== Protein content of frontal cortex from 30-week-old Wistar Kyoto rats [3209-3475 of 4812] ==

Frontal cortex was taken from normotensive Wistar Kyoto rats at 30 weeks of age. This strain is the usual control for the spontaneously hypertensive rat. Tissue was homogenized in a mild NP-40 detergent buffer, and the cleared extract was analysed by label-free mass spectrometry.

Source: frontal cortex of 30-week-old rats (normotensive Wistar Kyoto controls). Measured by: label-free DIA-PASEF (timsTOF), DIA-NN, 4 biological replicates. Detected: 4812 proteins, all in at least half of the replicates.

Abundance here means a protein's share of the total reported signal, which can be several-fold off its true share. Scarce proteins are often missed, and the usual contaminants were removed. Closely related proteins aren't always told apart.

- Dynactin subunit 5 (Dctn5): 37 ppm
- Alpha tocopherol transfer protein like (Ttpal): 37 ppm
- TBC1 domain family, member 10a (Tbc1d10a): 37 ppm
- Potassium voltage-gated channel subfamily A member 6 (Kcna6): 36 ppm
- Hsp70-binding protein 1 (Hspbp1): 36 ppm
- Musashi RNA-binding protein 2 (Msi2): 36 ppm
- Isoform of D4A305, Protein MIX23 (Mix23): 36 ppm
- Acyl-coenzyme A thioesterase 8 (Acot8): 36 ppm
- NADH:ubiquinone oxidoreductase complex assembly factor 2 (Ndufaf2): 36 ppm
- NHP2-like protein 1 (Snu13): 36 ppm
- Agrin (Agrn): 36 ppm
- Ras-related protein Rap-2 (Rap2a): 36 ppm
- Nucleophosmin (AABR07041089.1): 36 ppm
- Ras GTPase-activating protein 1 (Rasa1): 36 ppm
- Isoform of Q68FS9, COMM domain containing 10 (Commd10): 36 ppm
- Phosphatidylinositol glycan anchor biosynthesis, class T (Pigt): 36 ppm
- SOS Ras/Rac guanine nucleotide exchange factor 1 (Sos1): 36 ppm
- Protein phosphatase 1, regulatory subunit 16B (Ppp1r16b): 36 ppm
- ATP-binding cassette sub-family A member 2 (Abca2): 36 ppm
- NEDD8-activating enzyme E1 regulatory subunit (Nae1): 36 ppm
- Isoform of F1LSM0, ubiquitinyl hydrolase 1 (Usp24): 36 ppm
- Isoform of A0A8I6AU26, Polypeptide N-acetylgalactosaminyltransferase (Galnt2): 36 ppm
- Isoform of E9PST5, Apoptotic chromatin condensation inducer 1 (Acin1): 36 ppm
- Isoform of Q5U1Z9, Metaxin 2 (Mtx2): 36 ppm
- N-acetylglucosamine-6-phosphate deacetylase (Amdhd2): 36 ppm
- Isoform of F7EPH4, Secretion associated, Ras related GTPase 1A (Sar1a): 36 ppm
- Serine/threonine-protein kinase STK11 (Stk11): 36 ppm
- Isoform of F1LRL4, TBC1 domain family member 9B (Tbc1d9b): 36 ppm
- Calumenin (Calu): 36 ppm
- Leucine-rich repeat and fibronectin type III domain-containing protein 1 (Lrfn1): 36 ppm
- Tudor and KH domain containing (Tdrkh): 36 ppm
- Serine/threonine-protein phosphatase 2A 56 kDa regulatory subunit (Ppp2r5a): 36 ppm
- Stomatin-like protein 2, mitochondrial (Stoml2): 36 ppm
- Angio-associated, migratory cell protein (Aamp): 36 ppm
- Brefeldin A-inhibited guanine nucleotide-exchange protein 1 (Arfgef1): 36 ppm
- G protein-activated inward rectifier potassium channel 3 (Kcnj9): 36 ppm
- U6 snRNA-associated Sm-like protein LSm3 (Lsm3): 36 ppm
- Vesicular glutamate transporter 2 (Slc17a6): 36 ppm
- STAM-binding protein (Stambp): 36 ppm
- Rabenosyn, RAB effector (Rbsn): 36 ppm
- Amphoterin-induced protein 1 (Amigo1): 36 ppm
- Isoform of P84109, Sorbin and SH3 domain containing 1 (Sorbs1): 36 ppm
- Calsyntenin-3 (Clstn3): 36 ppm
- Tripartite motif-containing protein 46 (Trim46): 36 ppm
- Isoform of Q5XI38, Lymphocyte cytosolic protein 1 (Lcp1): 35 ppm
- Isoform of D4ABK1, Synaptogyrin 3 (Syngr3): 35 ppm
- Lactadherin (Mfge8): 35 ppm
- TBC1 domain family, member 15 (Tbc1d15): 35 ppm
- Pumilio RNA-binding family member 1 (Pum1): 35 ppm
- Transforming, acidic coiled-coil containing protein 1 (Tacc1): 35 ppm
- Eukaryotic translation initiation factor 3 subunit J (Eif3j): 35 ppm
- Isoform of A0A8I6A2Y2, Serine/arginine repetitive matrix 2 (Srrm2): 35 ppm
- Tia1 cytotoxic granule-associated RNA binding protein-like 1 (Tial1): 35 ppm
- Hydroxyacid-oxoacid transhydrogenase, mitochondrial (Adhfe1): 35 ppm
- Isoform of F1M842, Tumor protein p53 binding protein 1 (Tp53bp1): 35 ppm
- V-type proton ATPase subunit G (Atp6v1g1): 35 ppm
- Acyl-CoA dehydrogenase family, member 8 (Acad8): 35 ppm
- Isoform of D3ZPN0, Protocadherin 17 (Pcdh17): 35 ppm
- Fibrillarin-like 1 (Fbll1): 35 ppm
- ER membrane protein complex subunit 2 (Emc2): 35 ppm
- Isoform of A0A8I5ZXB9, Kinesin-associated protein 3 (Kifap3): 35 ppm
- Adenylate cyclase type 2 (Adcy2): 35 ppm
- CUB and Sushi multiple domains 2 (Csmd2): 35 ppm
- DnaJ homolog subfamily C member 10 (Dnajc10): 35 ppm
- Isoform of Q3B8R7, Large ribosomal subunit protein uL29m (Mrpl47): 35 ppm
- Platelet-activating factor acetylhydrolase IB subunit alpha1 (Pafah1b3): 35 ppm
- Cadherin-6 (Cdh6): 35 ppm
- Isoform of Q3MIE7, COMM domain containing 9 (Commd9): 35 ppm
- Protein argonaute-2 (Ago2): 35 ppm
- RNA-binding protein Nova-1 (Nova1): 35 ppm
- Coenzyme Q10A (Coq10a): 35 ppm
- Cilia- and flagella-associated protein 36 (Cfap36): 35 ppm
- Tyrosine-protein kinase CSK (Csk): 35 ppm
- Coxsackievirus and adenovirus receptor homolog (Cxadr): 35 ppm, seen in 3 of 4
- Isoform of D3ZU54, Density-regulated protein (Denr): 35 ppm
- WD repeat domain phosphoinositide-interacting protein 2 (Wipi2): 35 ppm, seen in 3 of 4
- Isoform of Q5U2Q3, Similar to RIKEN cDNA 4931406C07 (C8h11orf54): 35 ppm
- Translation initiation factor eIF2B subunit beta (Eif2b2): 35 ppm
- Pre-mRNA processing factor 4 (Prpf4): 35 ppm
- Isoform of Q4VBH2, tRNA nucleotidyl transferase 1 (Trnt1): 35 ppm
- Mitochondrial import receptor subunit TOM22 homolog (Tomm22): 35 ppm
- Protein HTATIP2 (Htatip2): 35 ppm
- WAS/WASL-interacting protein family member 3 (Wipf3): 35 ppm
- Sec1 family domain-containing protein 1 (Scfd1): 35 ppm
- Isoform of D3ZB48, Hook microtubule-tethering protein 1 (Hook1): 35 ppm
- Apolipoprotein C-I (Apoc1): 34 ppm, seen in 3 of 4
- Holocytochrome c-type synthase (Hccs): 34 ppm
- Inositol polyphosphate-5-phosphatase K (Inpp5k): 34 ppm
- Isoform of D4A4K6, Nebulin-related anchoring protein (Nrap): 34 ppm
- Neurabin-1 (Ppp1r9a): 34 ppm
- Protein arginine N-methyltransferase 3 (Prmt3): 34 ppm
- NADH dehydrogenase (ubiquinone) complex I, assembly factor 6 (Ndufaf6): 34 ppm
- DDB1- and CUL4-associated factor 8 (Dcaf8): 34 ppm
- SLIT and NTRK-like family, member 5 (Slitrk5): 34 ppm
- Growth factor receptor-bound protein 14 (Grb14): 34 ppm
- Copine-7 (Cpne7): 34 ppm
- tRNA N6-adenosine threonylcarbamoyltransferase (Osgep): 34 ppm
- SZT2 subunit of KICSTOR complex (Szt2): 34 ppm
- Histone H1.0 (H1-0): 34 ppm
- Protein transport protein sec16 (Sec16a): 34 ppm
- ADP-ribosylation factor GTPase-activating protein 3 (Arfgap3): 34 ppm
- Sushi domain containing 5 (Susd5): 34 ppm
- Renin receptor (Atp6ap2): 34 ppm
- Serine/threonine-protein kinase Nek7 (Nek7): 34 ppm
- Ubiquitin family domain containing 1 (Ubfd1): 34 ppm
- Tight junction protein 2 (Tjp2): 34 ppm
- Exocyst complex component 6 (Exoc6): 34 ppm
- ELAV-like protein 2 (Elavl2): 34 ppm
- Splicing factor 3b, subunit 1 (Sf3b1): 34 ppm
- Spermatogenesis-defective protein 39 homolog (Vipas39): 34 ppm
- SET and MYND domain containing 3 (Smyd3): 34 ppm
- Ras-related protein Rab-28 (Rab28): 34 ppm
- Phospholipid phosphatase-related protein type 4 (Plppr4): 34 ppm
- Mitogen-activated protein kinase kinase 6 (Map2k6): 34 ppm
- Isoform of A0A8I6APL5, Rho GTPase activating protein 26 (Arhgap26): 34 ppm
- RAB30, member RAS oncogene family (Rab30): 34 ppm
- Transmembrane emp24 domain-containing protein 2 (Tmed2): 34 ppm
- TBC1 domain family, member 13 (Tbc1d13): 34 ppm
- Isoform of D4A4R1, Galactosylgalactosylxylosylprotein 3-beta-glucuronosyltransferase (B3gat3): 34 ppm, seen in 3 of 4
- Isoform of D4ADD8, Dynactin subunit 6 (Dctn6): 34 ppm
- Isoform of A0A8I6ALM9, Protein tyrosine kinase 7 (Ptk7): 34 ppm
- Oxysterol-binding protein (Osbpl10): 34 ppm
- Alpha-ketoglutarate-dependent dioxygenase FTO (Fto): 34 ppm
- Carbonic anhydrase 1 (Ca1): 34 ppm
- Cytochrome P450 4X1 (Cyp4x1): 34 ppm
- Isoform of Q5BJN1, StAR-related lipid transfer domain containing 10 (Stard10): 34 ppm
- Required for meiotic nuclear division 1 homolog (Rmnd1): 34 ppm
- SH3 and multiple ankyrin repeat domains protein 2 (Shank2): 34 ppm
- Small ribosomal subunit protein mS25 (Mrps25): 34 ppm
- Neurabin-2 (Ppp1r9b): 34 ppm
- Tetratricopeptide repeat domain 9B (Ttc9b): 34 ppm
- ATP synthase mitochondrial F1 complex assembly factor 1 (Atpaf1): 34 ppm
- Dolichol-phosphate mannosyltransferase subunit 3 (Dpm3): 34 ppm
- Coatomer subunit gamma-2 (Copg2): 34 ppm
- Charged multivesicular body protein 7 (Chmp7): 34 ppm
- Acetoacetyl-CoA synthetase (Aacs): 34 ppm
- U2 snRNP-associated SURP domain containing (U2surp): 33 ppm
- Isoform of F1LQC5, receptor protein serine/threonine kinase (Bmpr2): 33 ppm
- Ras-related protein Rab-15 (Rab15): 33 ppm
- Sprouty-related, EVH1 domain-containing protein 2 (Spred2): 33 ppm
- R3H domain containing 2 (R3hdm2): 33 ppm
- Pre-B-cell leukemia transcription factor-interacting protein 1 (Pbxip1): 33 ppm
- WD repeat domain 20 (Wdr20): 33 ppm
- Serine and arginine rich splicing factor 11 (Srsf11): 33 ppm
- Alpha-1-macroglobulin (A1m): 33 ppm
- UV radiation resistance associated (Uvrag): 33 ppm
- Methionine aminopeptidase (Metap1d): 33 ppm
- protein-tyrosine-phosphatase (Ptprt): 33 ppm
- Isoform of A0A8I6AN62, Ras homolog family member C (Rhoc): 33 ppm
- Stathmin-3 (Stmn3): 33 ppm
- ubiquitinyl hydrolase 1 (Otulin): 33 ppm
- Isoform of B0BN30, Mitochondrial carrier 1 (Mtch1): 33 ppm
- Tubulin-specific chaperone E (Tbce): 33 ppm
- Semaphorin 4A (Sema4a): 33 ppm
- Integral membrane protein 2B (Itm2b): 33 ppm
- Isoform of M0R565, WD repeat domain 82 (Wdr82): 33 ppm
- 3-oxoacyl-[acyl-carrier-protein] reductase (Cbr4): 33 ppm
- Haloacid dehalogenase like hydrolase domain containing 5 (Hdhd5): 33 ppm
- Isoform of D3ZWA1, Ubiquitin carboxyl-terminal hydrolase (Mindy2): 33 ppm
- Voltage-gated potassium channel KCNC1 (Kcnc1): 33 ppm
- Elongation factor like GTPase 1 (Efl1): 33 ppm
- Mitogen-activated protein kinase kinase kinase kinase 3 (Map4k3): 33 ppm
- Isoform of D4A914, 5'-3' exoribonuclease (Xrn2): 33 ppm
- Charged multivesicular body protein 4B (Chmp4b): 33 ppm
- Inactive phospholipase C-like protein 1 (Plcl1): 33 ppm
- Shootin-1 (Shtn1): 33 ppm
- Isoform of A0A8I6A887, GRAM domain containing 1B (Gramd1b): 33 ppm
- RAB guanine nucleotide exchange factor 1 (Rabgef1): 33 ppm
- RNA helicase (Ythdc2): 33 ppm
- Isoform of A0A8I6A6U2, Sparc/osteonectin, cwcv and kazal like domains proteoglycan 1 (Spock1): 33 ppm
- Dual specificity mitogen-activated protein kinase kinase 7 (Map2k7): 32 ppm
- Cytoplasmic tRNA 2-thiolation protein 2 (Ctu2): 32 ppm
- Isoform of Q6AYF8, Serpin family B member 9 (Serpinb9): 32 ppm
- Myosin-9 (Myh9): 32 ppm
- RAN binding protein 6 (Ranbp6): 32 ppm
- Zinc finger FYVE-type containing 1 (Zfyve1): 32 ppm
- Myelin-associated oligodendrocyte basic protein (Mobp): 32 ppm
- Isoform of G3V6P4, Phosphoethanolamine/phosphocholine phosphatase 1 (Phospho1): 32 ppm
- Proenkephalin-A (Penk): 32 ppm
- TIAM Rac1 associated GEF 1 (Tiam1): 32 ppm
- Glutamate receptor 1 (Gria1): 32 ppm
- GMP reductase (Gmpr2): 32 ppm
- Phosphopantothenoylcysteine synthetase (Ppcs): 32 ppm
- Protein spinster homolog 1 (Spns1): 32 ppm
- Pyridine nucleotide-disulfide oxidoreductase domain-containing protein 2 (Pyroxd2): 32 ppm
- DM1 locus, WD repeat containing (Dmwd): 32 ppm
- Isoform of G3V996, LETM1 domain containing 1 (Letmd1): 32 ppm
- Isoform of A0A8J8YFM3, Phosphorylase b kinase regulatory subunit (Phkb): 32 ppm
- XK-related protein 4 (Xkr4): 32 ppm
- Rho guanine nucleotide exchange factor 12 (Arhgef12): 32 ppm
- Stromal interaction molecule 1 (Stim1): 32 ppm
- Cdc42 effector protein 1 (Cdc42ep1): 32 ppm
- Aminoacyl tRNA synthase complex-interacting multifunctional protein 2 (Aimp2): 32 ppm
- GTP-binding protein Rit2 (Rit2): 32 ppm
- Serine/threonine kinase 32C (Stk32c): 32 ppm
- Peptidyl-prolyl cis-trans isomerase (Ppil4): 32 ppm
- Plectin/S10 N-terminal domain-containing protein (AABR07054362.1): 32 ppm, seen in 3 of 4
- Potassium voltage-gated channel subfamily B member 1 (Kcnb1): 32 ppm
- Microtubule-associated protein 9 (Map9): 32 ppm
- Solute carrier family 15 member 2 (Slc15a2): 32 ppm
- Leucine zipper protein 1 (Luzp1): 32 ppm
- Cleavage stimulation factor subunit 1 (Cstf1): 32 ppm
- N-terminal amino-acid N(alpha)-acetyltransferase NatA (RGD1560212): 32 ppm
- Family with sequence similarity 50, member A (Fam50a): 32 ppm
- Isoform of F1LUZ4, Sortilin-related VPS10 domain containing receptor 1 (Sorcs1): 32 ppm
- BRCA1 associated protein (Brap): 32 ppm, seen in 3 of 4
- Glutamyl aminopeptidase (Enpep): 32 ppm
- 4-galactosyl-N-acetylglucosaminide 3-alpha-L-fucosyltransferase 9 (Fut9): 32 ppm
- Mitoguardin 2 (Miga2): 32 ppm
- Copine 3 (Cpne3): 32 ppm
- Partitioning defective 6 homolog alpha (Pard6a): 32 ppm
- Alpha-aminoadipic semialdehyde synthase, mitochondrial (Aass): 32 ppm
- Bcl-2-like protein 1 (Bcl2l1): 32 ppm
- Translation initiation factor eIF2B subunit epsilon (Eif2b5): 32 ppm
- Pleckstrin homology domain containing A2 (Plekha2): 31 ppm
- Ig gamma-2B chain C region (Igh-1a): 31 ppm
- Oxysterol-binding protein (Osbpl2): 31 ppm
- Glycogen [starch] synthase, muscle (Gys1): 31 ppm
- Isoform of F1LTX8, Lysophosphatidylglycerol acyltransferase 1 (Lpgat1): 31 ppm
- Isoform of A4GW50, Serine/threonine kinase 38 like (Stk38l): 31 ppm
- Isoform of G3V8Y8, Huntingtin interacting protein 1 (Hip1): 31 ppm
- Isoform of F1LVX2, EH domain binding protein 1 (Ehbp1): 31 ppm
- Isoform of F7EYG9, Signal transducer and activator of transcription (Stat2): 31 ppm
- 2-oxoadipate dehydrogenase complex component E1 (Dhtkd1): 31 ppm
- ATP-dependent RNA helicase SUPV3L1, mitochondrial (Supv3l1): 31 ppm
- Potassium voltage-gated channel subfamily A member 4 (Kcna4): 31 ppm
- Cold shock domain-containing protein C2 (Csdc2): 31 ppm
- Pre-mRNA processing factor 8 (Prpf8): 31 ppm
- Adenylate kinase 2, mitochondrial (Ak2): 31 ppm
- Isoform of P56558, UDP-N-acetylglucosamine--peptide N-acetylglucosaminyltransferase 110 kDa subunit (Ogt): 31 ppm
- Importin subunit alpha (Kpna6): 31 ppm
- Breast cancer anti-estrogen resistance protein 1 (Bcar1): 31 ppm
- Disks large-associated protein 3 (Dlgap3): 31 ppm
- Isoform of A0A8I6A7S3, ATP synthase mitochondrial F1 complex assembly factor 2 (Atpaf2): 31 ppm
- Glutamyl-tRNA(Gln) amidotransferase subunit B, mitochondrial (Gatb): 31 ppm
- Isoform of A0A8I5ZMM2, CAD protein (Cad): 31 ppm
- ER membrane protein complex subunit 1 (Emc1): 31 ppm
- SEC61 translocon subunit alpha 2 (Sec61a2): 31 ppm, seen in 3 of 4
- Isoform of F7F0L0, CTP synthase (Ctps1): 31 ppm
- Malectin (Unc119b): 31 ppm
- Ribosomal protein S6 kinase beta-1 (Rps6kb1): 31 ppm
- Integral membrane protein 2C (Itm2c): 31 ppm
- F-box only protein 3 (Fbxo3): 31 ppm
- Interleukin-1 receptor accessory protein-like 1 (Il1rapl1): 31 ppm
- Ubiquitin domain containing 2 (Ubtd2): 31 ppm
- N-alpha-acetyltransferase 35, NatC auxiliary subunit (Naa35): 31 ppm
- ADP-ribosylation factor like GTPase 8A (Arl8a): 31 ppm
- Ectonucleotide pyrophosphatase/phosphodiesterase 4 (Enpp4): 31 ppm
- Kinesin-like protein (Kifc2): 31 ppm
- Cyclin-dependent kinase 16 (Cdk16): 31 ppm, seen in 3 of 4
- Isoform of A0A0G2K8J8, Family with sequence similarity 120B (Fam120b): 31 ppm
- Sphingosine kinase 2 (Sphk2): 31 ppm
- Receptor-type tyrosine-protein phosphatase-like N (Ptprn): 31 ppm
- Serine dehydratase-like (Sdsl): 31 ppm
- Heat shock 70 kDa protein 13 (Hspa13): 31 ppm
- Transmembrane p24 trafficking protein family member 8 (Tmed8): 31 ppm
- AP-3 complex subunit mu-1 (Ap3m1): 31 ppm
- Beta-enolase (Eno3): 31 ppm
- Extracellular leucine-rich repeat and fibronectin type III domain containing 2 (Elfn2): 31 ppm
- Isoform of D3ZER6, Transportin 2 (Tnpo2): 30 ppm
- E3 ubiquitin-protein ligase TRIP12 (Trip12): 30 ppm
- Isoform of A0A0G2JYI7, Ubiquitin-associated protein 2 (Ubap2): 30 ppm
- Isoform of D4A1Y0, SCY1 like pseudokinase 2 (Scyl2): 30 ppm
- Kinesin heavy chain isoform 5A (Kif5a): 30 ppm
- Glucosidase, alpha (Ganc): 30 ppm
- Neuron navigator 1 (Nav1): 30 ppm
- Isoform of D4AA31, Prolylcarboxypeptidase (Prcp): 30 ppm